# Central carbon metabolites in a multidrug-resistant Mycobacterium tuberculosis strain grown on filters

A multidrug-resistant Mycobacterium tuberculosis strain, meaning one resistant to at least rifampicin and isoniazid, was grown on agar-supported filters to mid-log phase. Metabolites were extracted in cold acetonitrile, methanol and water and measured by reversed-phase LC-MS in negative ion mode.

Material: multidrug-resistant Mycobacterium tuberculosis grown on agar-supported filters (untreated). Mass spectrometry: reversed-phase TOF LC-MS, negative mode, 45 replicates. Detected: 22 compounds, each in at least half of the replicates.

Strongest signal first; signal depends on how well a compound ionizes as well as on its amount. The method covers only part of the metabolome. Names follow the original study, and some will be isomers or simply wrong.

* Citric acid
* Glucose
* cis-Aconitic acid
* Hexose phosphate
* 2-Acetolactic acid
* Fumaric acid
* Pyruvic acid
* Tartronic semialdehyde
* Succinic acid
* Malic acid
* Methylmaleic acid
* Methylcitric acid
* Lactic acid
* Dimethylmalic acid
* Sedoheptulose 7-phosphate
* 2-Oxobutyric acid
* Succinic semialdehyde
* 3-Methyl-2-oxobutyric acid
* Isopropylmalic acid
* Lactaldehyde
* N-Acetylglucosamine 1-phosphate
* N-Acetylglucosamine 6-phosphate

The strongest signals come from citrate, glucose, cis-aconitate and hexose phosphates, and the TCA cycle acids fumarate, succinate and malate follow. Ionization efficiency differs between compounds, so the ranking reflects detectability as well as amount.